PF3D7_1145400 (Dynamin-like protein), Plasmodium falciparum

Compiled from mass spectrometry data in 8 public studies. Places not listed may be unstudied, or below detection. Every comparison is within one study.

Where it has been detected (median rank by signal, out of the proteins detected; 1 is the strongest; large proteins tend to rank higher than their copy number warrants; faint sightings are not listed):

- cultured cells  #190 of 3500 (3 studies, 190 to 260)
- cultured cells (Plasmodium falciparum with Homo sapiens)  #200 of 2500 (1 study)
- gametocytes  #300 of 4300 (1 study)
- asexual blood stage (Plasmodium falciparum with Homo sapiens)  #560 of 5900 (1 study)
- stage V gametocytes  #540 of 2300 (1 study)

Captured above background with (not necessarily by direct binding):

- PhIL1-BirA-GFP with biotin vs wild-type 3D7 with biotin — streptavidin pull-downs from Plasmodium falciparum PfPhIL1-BirA-GFP blood-stage parasites vs streptavidin pull-downs from Plasmodium falciparum 3D7 blood-stage parasites — 3.3× (n=2)
- PhIL1-BirA-GFP with biotin vs wild-type 3D7 with biotin — streptavidin pull-downs from Plasmodium falciparum PfPhIL1-BirA-GFP blood-stage parasites, biotinylated peptide eluate vs streptavidin pull-downs from Plasmodium falciparum 3D7 blood-stage parasites, biotinylated peptide eluate — 4.5× (n=2)
- PfSAMS-GFP-BirA pull-down vs wild-type NF54 control pull-down — streptavidin pull-downs from schizont-stage Plasmodium falciparum NF54 parasites cultured in human erythrocytes — 5.5× (n=3)